**Central carbon, nucleotide and NAD metabolites in lung fibroblasts from saline-treated wild-type mice**

Lung fibroblasts were taken from wild-type mice given saline, the control for bleomycin-induced lung injury, and extracted for a targeted panel of glycolytic, pentose phosphate, TCA cycle, adenine nucleotide and NAD(P) metabolites. Some isomers, such as citrate and isocitrate, were not separated and are reported together.

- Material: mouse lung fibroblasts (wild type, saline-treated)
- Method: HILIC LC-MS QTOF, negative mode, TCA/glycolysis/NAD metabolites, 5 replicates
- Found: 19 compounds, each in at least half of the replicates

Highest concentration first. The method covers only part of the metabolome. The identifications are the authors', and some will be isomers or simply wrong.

Citric acid or Isocitric acid; ATP; Fructose 1,6-bisphosphate; AMP; Malic acid; ADP; Glucose 6-phosphate or Fructose 6-phosphate; Erythrose 4-phosphate; NAD+; NADPH; Sedoheptulose 7-phosphate; Ribose 5-phosphate or Xylulose 5-phosphate; 2-Phosphoglyceric acid or 3-Phosphoglyceric acid; Phosphoenolpyruvic acid; 6-Phosphogluconic acid.
NADP+; NADH; Acetyl-CoA; FAD.

Citrate or isocitrate and ATP lead the list, followed by fructose 1,6-bisphosphate. NAD+ is well above NADH, and NADPH is above NADP+, as expected for the two cofactor pools.